Escherichia coli thiC Phosphomethylpyrimidine synthase

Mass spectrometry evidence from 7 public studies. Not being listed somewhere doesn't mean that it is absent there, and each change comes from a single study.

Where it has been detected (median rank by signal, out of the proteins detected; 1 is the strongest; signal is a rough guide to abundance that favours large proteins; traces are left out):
- biofilm	#1200 of 2400 (1 study)

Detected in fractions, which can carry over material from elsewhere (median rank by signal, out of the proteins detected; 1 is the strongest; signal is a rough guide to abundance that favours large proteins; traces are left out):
- cultured cells, soluble fraction	#480 of 2100 (1 study)

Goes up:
- aerobic vs anaerobic growth, wild type — uropathogenic Escherichia coli CFT073 cells grown in MOPS glucose minimal medium — 3-fold (n=3)
- aerobic vs anaerobic growth, wild type — Escherichia coli K-12 MG1655 cells grown in MOPS glucose minimal medium — 1.6-fold (n=3)
- 5x rnpA49 amplification vs rnpA49 parent, both at 40 C — Escherichia coli K-12 MG1655 cultures — 1.3-fold (n=2)
- corramycin (0.125x MIC) vs DMSO — Escherichia coli ATCC 25922 cells grown in LB to early stationary phase — 2.7-fold (n=4)
- K4M* strain vs K4e parental strain, during mevalonate production — engineered formatotrophic Escherichia coli K4 strains carrying the mevalonate pathway plasmid — 2.9-fold (n=4)
- evolved K4Me2 vs K4e parental strain, during mevalonate production — engineered formatotrophic Escherichia coli K4 strains carrying the mevalonate pathway plasmid — 8-fold (n=4)
- Resc4 expression vs natural metC expression — soluble fraction of E. coli delta metC cells grown in minimal medium to stationary phase — 2.7-fold (n=3)

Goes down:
- nitroxoline-resistant mutant M10 vs wild type — Escherichia coli ATCC 25922 grown to early stationary phase in Mueller-Hinton broth — 1.8-fold (n=4)
- evolved K4Me1 vs K4e parental strain — engineered formatotrophic Escherichia coli K4 strains — 1.6-fold (n=3)